Title: ZEB2 (Zinc finger E-box-binding homeobox 2) in Homo sapiens

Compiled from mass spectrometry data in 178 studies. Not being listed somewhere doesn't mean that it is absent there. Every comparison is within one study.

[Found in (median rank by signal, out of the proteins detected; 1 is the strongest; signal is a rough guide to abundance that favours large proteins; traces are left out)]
MEL202 R625G-DEG cells	rank 1100 of 7900 (1 study)
D283 Med cells	rank 1300 of 9600 (1 study)
THP-1 macrophages (Homo sapiens with Vaccinia virus)	rank 1500 of 7200 (1 study)
THP-1 macrophages	rank 1500 of 5100 (4 studies, 660 to 2400)
OCI-AML5 cells	rank 1600 of 5900 (1 study)
HEL92.1.7 cells	rank 1700 of 5800 (1 study)
cortical plate	rank 1200 of 2600 (1 study)
embryoid bodies	rank 2000 of 7200 (1 study)
fibroblasts (Homo sapiens with Murine respirovirus)	rank 2000 of 7300 (1 study)
cortical organoids	rank 1800 of 6100 (1 study)
SIG-M5 cells	rank 1800 of 5800 (1 study)
OCI-AML2 cells	rank 1700 of 5200 (2 studies, 1700 to 1800)
THP-1 cells	rank 1800 of 5900 (13 studies, middle half 1700 to 2300)
NALM-6 cells	rank 2200 of 8100 (1 study)
PL-21 cells	rank 1900 of 5700 (1 study)
AML cells	rank 1900 of 5800 (2 studies, 900 to 2900)
OCI cells	rank 1300 of 2900 (1 study)
RS4;11 cells	rank 1900 of 5800 (1 study)
EOL-1 cells	rank 2000 of 5900 (1 study)
MV4-11 cells	rank 2100 of 6300 (6 studies, 1500 to 4900)
Mono-Mac-6 cells	rank 2000 of 6000 (1 study)
frontal lobe	rank 1500 of 3000 (1 study)
THP-1 cells (Homo sapiens with Semliki Forest virus)	rank 1900 of 4900 (1 study)
MM6 cells	rank 2100 of 5900 (1 study)
ML-2 cells	rank 2200 of 5800 (1 study)
U937 cells	rank 2200 of 5800 (5 studies, 1500 to 2900)
aortic smooth muscle cells	rank 2100 of 5300 (1 study)
SET-2 cells	rank 2300 of 5900 (1 study)
iPSC-derived neuronal cells	rank 2600 of 7600 (1 study)
SK-N-BE(2) cells	rank 2400 of 6000 (1 study)
OCI-AML3 cells	rank 2000 of 4300 (3 studies, 2000 to 2800)
MD55A3 cells	rank 2700 of 7700 (1 study)
monocytes	rank 1900 of 3900 (1 study)
OMM2.3 cells	rank 1900 of 3300 (1 study)
neural progenitor cells	rank 2900 of 7500 (2 studies)
451Lu cells	rank 2100 of 4000 (1 study)
NB4 cells	rank 2600 of 6000 (1 study)
ME-1 cells	rank 2600 of 5800 (1 study)
CD34+ hematopoietic stem/progenitor cells	rank 2900 of 7000 (1 study)
UT-7 cells	rank 2700 of 5900 (1 study)
KBM-7 cells	rank 3000 of 7500 (1 study)
Ewing sarcoma cells	rank 3000 of 7300 (1 study)
HFFF-TERT fibroblasts (Homo sapiens with human cytomegalovirus)	rank 3000 of 7300 (1 study)
liver	rank 2800 of 5900 (2 studies, 1600 to 3900)
lentoid bodies	rank 3400 of 8700 (1 study)
intermediate monocytes	rank 2300 of 4100 (1 study)
synovial membrane	rank 3000 of 7000 (1 study)
HL-60 cells	rank 2800 of 5700 (3 studies, 1300 to 3500)
U1 cells (Homo sapiens with Human immunodeficiency virus 1)	rank 3000 of 6400 (1 study)
HEL cells	rank 2800 of 5500 (1 study)
RH36 cells	rank 2500 of 4300 (1 study)
foreskin fibroblasts	rank 3200 of 7200 (1 study)
SKM-1 cells	rank 3000 of 6000 (1 study)
PLB-985 cells	rank 3000 of 5900 (1 study)
MEG-01 cells	rank 3400 of 7300 (2 studies, 2500 to 4200)
fibroblasts	rank 3400 of 7300 (3 studies, 2100 to 3700)
OCI-Ly1 cells	rank 3600 of 7900 (1 study)
peripheral blood leukemia cells	rank 3000 of 5600 (3 studies, 3000 to 3400)
fibroblasts (Homo sapiens with Human betaherpesvirus 5)	rank 3300 of 6900 (1 study)
granulosa cells	rank 3000 of 5700 (1 study)
TEX cells	rank 3300 of 6800 (1 study)
melanoma cells	rank 3500 of 7400 (1 study)
Kasumi-1 cells	rank 2700 of 4500 (3 studies, 1600 to 2800)
SK-MEL-28 cells	rank 4300 of 11000 (1 study)
K029A cells	rank 3400 of 6600 (1 study)
SK-MEL-239 cells	rank 2800 of 4700 (1 study)
T-REx-293 cells	rank 4000 of 8900 (1 study)
dentate gyrus	rank 3000 of 4900 (1 study)
SUM159PT cells	rank 3500 of 6400 (1 study)
peripheral blood mononuclear cells	rank 3300 of 5500 (2 studies, 2900 to 3600)
monocyte-derived macrophages	rank 3500 of 6200 (2 studies, 3100 to 3800)
peripheral blood AML blasts	rank 3300 of 5500 (1 study)
medulloblastoma tumor	rank 4000 of 8300 (1 study)
MOLM-13 cells	rank 3900 of 7600 (2 studies, 2400 to 5400)
pancreatic tumor	rank 4100 of 8200 (2 studies, 3000 to 5200)
HSMM-C3 cells	rank 2900 of 4100 (1 study)
pericytes (Homo sapiens with Severe acute respiratory syndrome coronavirus 2)	rank 3600 of 6500 (1 study)
MelJuSo cells	rank 3700 of 6700 (1 study)
neural stem cells	rank 4200 of 8400 (2 studies, 3700 to 4700)
induced neurons	rank 4100 of 7800 (2 studies, 2000 to 6100)
medulloblastoma	rank 4100 of 7700 (2 studies, 4000 to 4200)
pericytes (Homo sapiens with Human immunodeficiency virus 1 with Severe acute respiratory syndrome coronavirus 2)	rank 3800 of 6500 (1 study)
WM239A cells	rank 4000 of 7200 (1 study)
KG-1 cells	rank 3700 of 6000 (1 study)
TIG-3 cells	rank 3900 of 6700 (1 study)
K562 cells	rank 4300 of 7600 (6 studies, 2800 to 5200)
mesenchymal stem cells	rank 4300 of 7500 (1 study)
HMC3 cells	rank 4400 of 8100 (2 studies, 3200 to 5700)
1BR3-hTERT cells	rank 4300 of 7400 (1 study)
Flp-In T-REx 293 cells	rank 4600 of 8300 (1 study)
osteoblasts	rank 4300 of 7100 (1 study)
leukemic stem/progenitor cells	rank 4600 of 7800 (1 study)
soleus muscle	rank 4000 of 5800 (1 study)
induced pluripotent stem cells	rank 4400 of 7200 (1 study)
pleura	rank 3900 of 5500 (1 study)
pericytes	rank 4200 of 6500 (1 study)
head and neck squamous cell carcinoma tumor	rank 5200 of 9200 (1 study)
iPSC-derived neural cells	rank 4900 of 8300 (1 study)
EA.hy926 cells	rank 4800 of 7900 (2 studies, 4100 to 5600)
SH-SY5Y cells	rank 4600 of 7100 (5 studies, 3900 to 6700)
SK-MEL-2 cells	rank 4400 of 6600 (1 study)
microglia	rank 4700 of 7200 (1 study)
HFFF-TERT fibroblasts (Homo sapiens with Human betaherpesvirus 5)	rank 4800 of 7800 (1 study)
white matter	rank 4600 of 6900 (1 study)
SEM cells	rank 5000 of 8100 (1 study)
iPSC-derived macrophages	rank 4800 of 7200 (2 studies, 3500 to 6100)
bone marrow mesenchymal stem cells	rank 4700 of 7100 (1 study)
mobilized peripheral blood CD34+ cells	rank 5100 of 8300 (1 study)
embryonic stem cells	rank 5500 of 9300 (2 studies, 4800 to 6200)
HAP1 cells	rank 4800 of 7100 (3 studies, 4600 to 6000)
HEK293T cells	rank 5200 of 7800 (5 studies, 1800 to 6400)
HEK293 cells	rank 5500 of 8700 (3 studies, 5200 to 6000)
SK-MEL-147 cells	rank 5300 of 8000 (1 study)
1321N1 cells	rank 6400 of 11000 (1 study)
prefrontal cortex	rank 5800 of 8500 (1 study)
HUVEC	rank 5800 of 8500 (1 study)
HCT116 cells	rank 6600 of 11000 (1 study)

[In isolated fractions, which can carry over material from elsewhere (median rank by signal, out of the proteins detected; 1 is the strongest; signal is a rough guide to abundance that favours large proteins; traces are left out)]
fibroblasts, nucleus (Homo sapiens with Murine respirovirus)	rank 1700 of 6600 (1 study)

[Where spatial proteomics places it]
chromatin	THP-1 cells
nucleoplasm	HEK293 cells
nucleus	HEK293 cells

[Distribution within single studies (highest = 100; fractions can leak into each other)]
bone cancer cell lines 100, haematopoietic and lymphoid cancer cell lines 81, skin cancer cell lines 55, autonomic ganglia cancer cell lines 32, down to esophagus cancer cell lines 6
Kupffer cells 100, hepatic stellate cells 6
embryoid bodies 100, foreskin fibroblasts 66, embryonic stem cells 41
MV4-11 cells 100, OCI-AML2 cells 88, OCI-AML5 cells 86, HEL92.1.7 cells 84, down to KG-1a cells 10
ALL-PO cells 100, RCH-ACV cells 96, Kasumi-10 cells 93, COG-LL-402h cells 79, down to A3 cells 15
fractions of neural stem cells: nucleus 100, whole 30, cytosol 13
MOLM-16 cells 100, NOMO-1 cells 66, K562 cells 29

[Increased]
vemurafenib (24 h) vs untreated — human A375 melanoma cells — 2.3× (n=3)
cortical organoids (IDMA medium) vs undifferentiated iPSCs — 10-week cortical organoids differentiated from human induced pluripotent stem cells vs human induced pluripotent stem cells (UCLiOO017-A-1 line) — quantified only in IDMA organoid (n=3)
cortical organoids (BrainPhys medium) vs undifferentiated iPSCs — 10-week cortical organoids differentiated from human induced pluripotent stem cells vs human induced pluripotent stem cells (UCLiOO017-A-1 line) — quantified only in BrainPhys organoid (n=3)
embryoid bodies vs iPSCs — embryoid bodies differentiated from human hi12 iPSCs vs human hi12 induced pluripotent stem cells — 4.8× (n=3)
embryoid body differentiation vs undifferentiated stem cells — embryoid bodies differentiated from human H9 embryonic stem cells vs human H9 embryonic stem cells — 2.4× (n=3)
Sendai virus (8 h) vs uninfected — human fibroblast cells — 1.4× (n=2)
non-peripartum cardiomyopathy vs healthy donors — left ventricular myocardium of adult women — 1.5× (n=4)
chronic heat stress 39 °C for 1 day vs 37 °C, wild type — human HEK293T cells — 1.5× (n=3)
cPDS vs untreated — human HEK293T cells — 2× (n=5)
MG132 (from 2 h after infection) vs no MG132, in vaccinia virus infection at 12 h — human HFFF-TERT fibroblasts — 1.5× (n=3)
narciclasine (24 h) vs DMSO — human HMC3 microglial cells — 1.7× (n=3)
day 1 vs day 0 of neuronal differentiation — H9 human embryonic stem cells differentiating into induced neurons by NGN2 induction — 4.8× (n=2)
day 2 vs day 0 of neuronal differentiation — H9 human embryonic stem cells differentiating into induced neurons by NGN2 induction — 12× (n=2)
day 4 vs day 0 of neuronal differentiation — H9 human embryonic stem cells differentiating into induced neurons by NGN2 induction — 21× (n=2)
day 6 vs day 0 of neuronal differentiation — H9 human embryonic stem cells differentiating into induced neurons by NGN2 induction — 25× (n=2); this study has 3 more such comparisons
day 7 of neuronal induction vs undifferentiated iPSCs — human iPSC-derived cells carrying doxycycline-inducible NGN2, cultured feeder-free — 4.7× (n=3)
day 14 of neuronal induction vs undifferentiated iPSCs — human iPSC-derived cells carrying doxycycline-inducible NGN2, cultured feeder-free — 6.2× (n=3)
day 3 of neuronal differentiation vs undifferentiated iPSCs — human KOLF2.1J iPSCs differentiated into neurons in culture — 39× (n=5)
day 7 of neuronal differentiation vs undifferentiated iPSCs — human KOLF2.1J iPSCs differentiated into neurons in culture — 19× (n=5)
day 10 of neuronal differentiation vs undifferentiated iPSCs — human KOLF2.1J iPSCs differentiated into neurons in culture — 9.6× (n=5)
day 14 of neuronal differentiation vs undifferentiated iPSCs — human KOLF2.1J iPSCs differentiated into neurons in culture — 5.5× (n=5); this study has 2 more such comparisons
day 3 vs day 0 of doxycycline-induced NGN3 differentiation — human NGN3-inducible iPSC-derived neurons (NGN3m line) differentiated in culture — quantified only in Day 3 (n=3)
differentiation day 2 (48 h) vs proliferating myoblasts (day -1) — immortalized human KM155C25 skeletal muscle satellite cells — 1.4× (n=3)
differentiation day 3 (72 h) vs proliferating myoblasts (day -1) — immortalized human KM155C25 skeletal muscle satellite cells — 1.4× (n=3)
differentiation day 4 (96 h) vs proliferating myoblasts (day -1) — immortalized human KM155C25 skeletal muscle satellite cells — 1.5× (n=3)
day 15 of differentiation vs day 0, wild type — human LUHMES cells differentiated towards neurons in culture — 2.4× (n=3)
stimulation (anti-CD3/CD28, IL-12, IL-18, 18 h) vs IL-2 only — IL-2 expanded human MAIT cells isolated from blood and cultured — 5.9× (n=4)
day 10 vs day 1 of differentiation, without IGF1 — primary human myotubes differentiated in culture from skeletal muscle myoblasts in serum-free medium — 2.2× (n=4)
IFN-γ (24 h) vs no IFN-γ, both with PTP4A1 siRNA — human NCI-H1944 lung adenocarcinoma cells — 1.3× (n=3)
IFN-γ (48 h) vs no IFN-γ, both with PTP4A1 siRNA — human NCI-H1944 lung adenocarcinoma cells — 1.6× (n=3)
fragile X syndrome vs control — neurons differentiated from human pluripotent stem cells — 1.5× (n=4)
STAU1 knockdown vs control — human RD embryonal rhabdomyosarcoma cells — 1.8× (n=3)
day 3 vs day 0 of neuronal induction, 2D culture — human ReNcell neural stem cells differentiated into neurons — 1.6× (n=2)
day 8 vs day 0 of neuronal induction, 3D culture — human ReNcell neural stem cells differentiated into neurons — 1.3× (n=2)
day 18 vs day 0 of neuronal induction, 3D culture — human ReNcell neural stem cells differentiated into neurons — 1.6× (n=2)
1 day vs 0 min of differentiation — human pluripotent stem cells differentiating into cerebral organoids — 1.4× (n=4)
4 days vs 0 min of differentiation — human pluripotent stem cells differentiating into cerebral organoids — 1.6× (n=4)
8 days vs 0 min of differentiation — human pluripotent stem cells differentiating into cerebral organoids — 1.4× (n=4)

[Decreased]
6 Gy irradiation (48 h) vs untreated, in PBRM1 knockout cells — human 1BR3-hTERT immortalized fibroblasts — 1.6× (n=2)
STBD1 siRNA knockdown vs control siRNA — human clear cell renal cell carcinoma (ccRCC) cell line cells — 2.1× (n=3)
orthochromatic stage vs polychromatophilic stage — FACS-sorted erythroid cells from in vitro differentiation of human CD34+ hematopoietic stem and progenitor cells — 3.6× (n=4)
hypoxia (1% O2, 1 week) vs normoxia (21% O2) — human HEK293 wild-type cells — quantified only in Normoxia (n=3)
MLN4924 vs DMSO in complete medium — human HEK293T cells — 1.7× (n=4)
MLN4924 vs DMSO in cysteine-free medium — human HEK293T cells — 1.5× (n=4)
Inflachromene (5 days) vs untreated — proliferative early-passage human IMR90 lung fibroblasts — 2× (n=3)
serum starvation (0.01% FBS, 1 day) vs complete medium — proliferative early-passage human IMR90 lung fibroblasts — 1.7× (n=3)
iPSC 201B7 vs parental dermal fibroblasts — human induced pluripotent stem cells 201B7 vs human dermal fibroblasts HDF1388 in culture — quantified only in Fibroblasts (n=3)
day 5 vs day 3 of doxycycline-induced NGN3 differentiation — human NGN3-inducible iPSC-derived neurons (NGN3m line) differentiated in culture — 1.8× (n=3)
chronic BRAF-inhibitor resistant vs parental, both DMSO-treated — human K029A melanoma cells — 2.9× (n=3)
TGF-β1 vs untreated — human LX-2 hepatic stellate cell line lysates — 1.6× (n=6)
CTCF degradation by IAA (24 h) vs untreated — human SEM B-cell acute lymphoblastic leukemia cells carrying an auxin-inducible degron on CTCF — 1.3× (n=3)
CTCF degradation by IAA (48 h) vs untreated — human SEM B-cell acute lymphoblastic leukemia cells carrying an auxin-inducible degron on CTCF — 1.3× (n=3)
10 µM TBBPA vs DMSO (8 days) — in vitro differentiated human SGBS adipocytes — 2× (n=4)
differentiated vs undifferentiated, wild type — human SH-SY5Y neuroblastoma cells — 2.5× (n=3)
retinoic acid in 10% FBS for 6 days vs undifferentiated — human SH-SY5Y neuroblastoma cells — 1.6× (n=3)
differentiation for 10 days vs undifferentiated, wild type — human SH-SY5Y neuroblastoma cells — 3.2× (n=3)
20 nm ammonium gold nanoparticles (15 µg/mL, 24 h) vs untreated — undifferentiated human THP-1 monocytic cells — 1.5× (n=3)
40 nM bis-HTE-dd-cGAMP for 18 h vs untreated — human THP-1 monocytic cells — 1.7× (n=4)
PMA-differentiated M0 macrophages vs undifferentiated THP-1 monocytes — PMA-differentiated human THP-1 macrophages vs human THP-1 cells — 2× (n=3)

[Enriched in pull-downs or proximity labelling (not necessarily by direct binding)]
N-terminal miniTurbo-SOX10 pull-down vs NLS-miniTurbo control — streptavidin pull-downs of biotinylated proteins from human A375 melanoma cells expressing miniTurbo-tagged SOX10 vs streptavidin pull-downs of biotinylated proteins from human A375 melanoma cells expressing nuclear-localized miniTurbo — quantified only in mT-SOX10 (n=3)
EZH1 pull-down vs IgG control, cycling cells — anti-EZH1 pull-downs from human fibroblasts vs anti-IgG pull-downs from human fibroblasts — quantified only in Cycling EZH1 (n=3)
RING1B pull-down vs IgG control, cycling cells — anti-RING1B pull-downs from human fibroblasts vs anti-IgG pull-downs from human fibroblasts — quantified only in Cycling RING1B (n=3)
RING1B pull-down vs IgG control, quiescent cells — anti-RING1B pull-downs from human fibroblasts vs anti-IgG pull-downs from human fibroblasts — quantified only in Quiescent RING1B (n=3)
BirA*-ALKBH5 pull-down vs BirA* alone — streptavidin BioID pull-downs from human HEK293 T-REx Flp-In cells — quantified only in ALKBH5 bait (n=3)
BirA*-CAPAM pull-down vs NLS-BirA* — streptavidin BioID pull-downs from human HEK293 T-REx Flp-In cells — 2.7× (n=3)
METTL3-BirA* (C-terminal) pull-down vs BirA* alone — streptavidin BioID pull-downs from human HEK293 T-REx Flp-In cells — 4.4× (n=4)
METTL3-BirA* (C-terminal) pull-down vs NLS-BirA* — streptavidin BioID pull-downs from human HEK293 T-REx Flp-In cells — 2.2× (n=4)
PSMA4-miniTurbo pull-down vs miniTurbo-only control pull-down, both untreated — streptavidin pull-downs of biotinylated proteins from human HEK293 (Flp-In T-REx) cells expressing PSMA4-miniTurbo vs streptavidin pull-downs of biotinylated proteins from human HEK293 (Flp-In T-REx) cells expressing miniTurbo alone — 2.3× (n=4)
INTS13 C-terminal deletion pull-down vs GFP control, normal growth — tandem affinity purifications from human HEK Flp-In cells — quantified only in INTS13 normal (n=4)
INTS13 C-terminal deletion pull-down vs GFP control, heat stress — tandem affinity purifications from human HEK Flp-In cells — quantified only in INTS13 heat (n=4)
BirA*-LSD1 pull-down vs BirA*-NLS — streptavidin pull-downs from human HEK293T cells transiently expressing BirA* fusion proteins — 2.8× (n=3)
HDAC1-BirA* pull-down vs BirA*-NLS — streptavidin pull-downs from human HEK293T cells transiently expressing BirA* fusion proteins — 2.3× (n=3)
BirA*-CoREST1 pull-down vs BirA*-NLS — streptavidin pull-downs from human HEK293T cells transiently expressing BirA* fusion proteins — 2.5× (n=3)
BirA*-PHF21A pull-down vs BirA*-NLS — streptavidin pull-downs from human HEK293T cells transiently expressing BirA* fusion proteins — 7.6× (n=3)
C-terminal BirA-PAX3-FOXO1 proximity labelling vs BirA alone — streptavidin pull-downs of biotinylated proteins from human HEK293T cells — quantified only in C-BirA PAX3-FOXO1 (n=4)
NRF2 E79Q miniTurbo pull-down vs NLS-miniTurbo control — streptavidin pull-downs of biotinylated proteins from human HEK293T cells expressing miniTurbo fusions — 3.2× (n=3)
MAFG miniTurbo pull-down (DMSO) vs NLS-miniTurbo control — streptavidin pull-downs of biotinylated proteins from human HEK293T cells expressing miniTurbo fusions — 51× (n=2)
ZNF746 miniTurbo pull-down (DMSO) vs NLS-miniTurbo control — streptavidin pull-downs of biotinylated proteins from human HEK293T cells expressing miniTurbo fusions — 31× (n=3)
IRF9-TurboID vs TurboID-GFP, both with IFN-α2 for 120 min — streptavidin pull-downs of biotinylated proteins from human MRC-5/hTERT lung fibroblasts expressing TurboID fusions — 6.3× (n=3)
TYK2-TurboID vs TurboID-GFP-NES, both with IFN-α2 for 20 min — streptavidin pull-downs of biotinylated proteins from human MRC-5/hTERT lung fibroblasts expressing TurboID fusions — quantified only in TYK2 20 min (n=3)
EVI1 IP vs IgG IP, in 4x PLASS control cells — anti-EVI1 immunoprecipitates from nuclear lysates of human MUTZ3 cells vs IgG control immunoprecipitates from nuclear lysates of human MUTZ3 cells — quantified only in EVI1 IP PLASS (n=3)
C/EBPα p42-BirA vs BirA alone — neutravidin pull-downs of biotinylated proteins from human NB4 cells expressing BirA ligase — 45× (n=8)
C/EBPα p30-BirA vs BirA alone — neutravidin pull-downs of biotinylated proteins from human NB4 cells expressing BirA ligase — 5.8× (n=4)

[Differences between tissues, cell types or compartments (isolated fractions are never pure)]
cortical plate vs ventricular zone — microdissected layers of human developing neocortex — 9.4× higher (n=4, technical repeats)
nucleus vs whole cell input — human neural stem cells — 3.3× higher (n=4)
nucleus vs cytosol — human neural stem cells — 6.4× higher (n=4)

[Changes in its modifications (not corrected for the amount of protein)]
S1122 phosphorylation (O60315): okadaic acid vs untreated — human retinal pigment epithelial cells — 1.3× lower (n=3)
S1122 phosphorylation (O60315): DYRK1B-SFB overexpression (doxycycline, 36 h) vs DYRK1B control line — human RPE1 epithelial cells — 1.8× lower (n=2)
S1122 phosphorylation (O60315): differentiated adipocytes (solvent) vs preadipocytes — differentiated human SGBS adipocytes at day 12 vs human SGBS preadipocytes — quantified only in solvent (n=4)
S1122 phosphorylation (O60315): 10 µM L41 (72 h) vs untreated — human U251 glioblastoma cells — 3.7× higher (n=4)
S1203 phosphorylation (O60315): 1 day vs 0 min of differentiation — human pluripotent stem cells differentiating into cerebral organoids — 2.1× higher (n=4)
S1203 phosphorylation (O60315): 4 days vs 0 min of differentiation — human pluripotent stem cells differentiating into cerebral organoids — 2.6× higher (n=4)
S1203 phosphorylation (O60315): 8 days vs 0 min of differentiation — human pluripotent stem cells differentiating into cerebral organoids — 2.4× higher (n=4)
S356 phosphorylation (O60315): additional 10% serum (10 min) vs untreated — human SU-DHL-4 cells — 81× lower (n=4)
S360 phosphorylation (O60315): 10% serum (10 min) vs untreated — human cardiac myocytes (HCM) in culture — 130× lower (n=4)
S360 phosphorylation (O60315): 4 days vs 0 min of differentiation — human pluripotent stem cells differentiating into cerebral organoids — 1.4× higher (n=4)
S525 phosphorylation (A0A1B0GWI0): DYRK1A(WT)-SFB overexpression vs parental — human RPE-1 retinal pigment epithelial cells — 1.4× higher (n=4)
S61 phosphorylation (O60315): 10 µM L41 (72 h) vs untreated — human U251 glioblastoma cells — 1.9× higher (n=4)
S647 phosphorylation (O60315): SCF (8 min) vs untreated — human skin-derived mast cells cultured from skin — 2.1× higher (n=3)
S647 phosphorylation (O60315): SCF (30 min) vs untreated — human skin-derived mast cells cultured from skin — 1.6× higher (n=3)
S647 phosphorylation (O60315): SCF (8 min) vs untreated — human skin-derived mast cells cultured from foreskin tissue — 2.1× higher (n=3)
S647 phosphorylation (O60315): SCF (30 min) vs untreated — human skin-derived mast cells cultured from foreskin tissue — 1.6× higher (n=3)
S647 phosphorylation (O60315): 1 day vs 0 min of differentiation — human pluripotent stem cells differentiating into cerebral organoids — 1.9× higher (n=4)
S647 phosphorylation (O60315): 4 days vs 0 min of differentiation — human pluripotent stem cells differentiating into cerebral organoids — 2.1× higher (n=4)
S647 phosphorylation (O60315): 8 days vs 0 min of differentiation — human pluripotent stem cells differentiating into cerebral organoids — 2.3× higher (n=4)
S703 phosphorylation (O60315): 1 day vs 0 min of differentiation — human pluripotent stem cells differentiating into cerebral organoids — 1.6× higher (n=4)
S703 phosphorylation (O60315): 4 days vs 0 min of differentiation — human pluripotent stem cells differentiating into cerebral organoids — 1.9× higher (n=4)
S703 phosphorylation (O60315): 8 days vs 0 min of differentiation — human pluripotent stem cells differentiating into cerebral organoids — 1.6× higher (n=4)
S705 phosphorylation (O60315): 10% serum (10 min) vs untreated — human cardiac myocytes (HCM) in culture — 13× higher (n=4)
S705 phosphorylation (O60315): 10% serum (10 min) vs untreated — human ML-1 cells — 14× lower (n=4)
S731 phosphorylation (O60315): 1 day vs 0 min of differentiation — human pluripotent stem cells differentiating into cerebral organoids — 2.3× higher (n=4)
S731 phosphorylation (O60315): 4 days vs 0 min of differentiation — human pluripotent stem cells differentiating into cerebral organoids — 2.3× higher (n=4)
S731 phosphorylation (O60315): 8 days vs 0 min of differentiation — human pluripotent stem cells differentiating into cerebral organoids — 2.2× higher (n=4)
T523 phosphorylation (A0A1B0GWI0): SCF (8 min) vs untreated — human skin-derived mast cells cultured from skin — 4.4× lower (n=3)
T782 and/or S784 phosphorylation (O60315): CT45 siRNA vs control siRNA, untreated — human 59M ovarian cancer cells — 2.9× higher (n=4)